PF3D7_1430900 (Cytochrome c oxidase subunit 2, putative) in Plasmodium falciparum

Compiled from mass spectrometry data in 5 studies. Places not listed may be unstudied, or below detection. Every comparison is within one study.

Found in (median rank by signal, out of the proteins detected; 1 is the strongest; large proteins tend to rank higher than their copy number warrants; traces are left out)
  gametocytes: #780 of 4300 (1 study)
  stage V gametocytes: #880 of 2300 (1 study)
  cultured cells: #1300 of 4100 (1 study)
  cultured cells (Plasmodium falciparum with Homo sapiens): #1500 of 2500 (1 study)
  asexual blood stage (Plasmodium falciparum with Homo sapiens): #3100 of 5900 (1 study)

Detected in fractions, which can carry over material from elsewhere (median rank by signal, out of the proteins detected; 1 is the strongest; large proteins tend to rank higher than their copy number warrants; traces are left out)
  gametocytes, 35-45% sucrose fraction: #150 of 1700 (1 study)
  gametocytes, 45-60% sucrose fraction: #170 of 1700 (1 study)

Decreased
  Plasmodium falciparum gametocytes in cultured human red blood cells | GD1 knockout vs wild type, day 5 | 1.7x (n=5)